**Caenorhabditis elegans ric-4, Synaptosomal-associated protein**

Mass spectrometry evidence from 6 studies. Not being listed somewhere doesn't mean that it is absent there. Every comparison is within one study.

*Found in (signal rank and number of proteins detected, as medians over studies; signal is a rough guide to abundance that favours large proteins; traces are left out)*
- whole organism [#2700 of 4900 (2 studies, 2600 to 2900)]
- young adult [#3700 of 5400 (1 study)]
- whole animal [#4000 of 6000 (1 study)]

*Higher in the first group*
- day 15 vs day 1 of adulthood, wild type [whole adult C. elegans worms]: 2.8× (n=4)

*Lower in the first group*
- daf-2(e1370) vs wild type, both at day 15 of adulthood [whole adult C. elegans worms]: 2.1× (n=4)

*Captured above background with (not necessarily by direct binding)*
- DAF-16::TurboID pull-down vs control line pull-down, wild-type background [streptavidin pull-downs of biotinylated proteins from whole Caenorhabditis elegans animals]: quantified only in DAF-16 wild type (n=3)
- DAF-16::TurboID pull-down in daf-2(e1370) vs control line pull-down [streptavidin pull-downs of biotinylated proteins from whole Caenorhabditis elegans animals]: quantified only in DAF-16 daf-2 (n=3)